Title: LOC106560849 – Cholesteryl ester transfer protein in Salmo salar

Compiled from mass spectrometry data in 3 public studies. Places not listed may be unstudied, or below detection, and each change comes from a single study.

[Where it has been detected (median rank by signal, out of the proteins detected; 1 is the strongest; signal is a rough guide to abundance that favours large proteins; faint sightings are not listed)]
  blood plasma — no. 180 of 370 (1 study)
  blood serum — no. 210 of 440 (1 study)
  pituitary gland — no. 5400 of 9400 (1 study)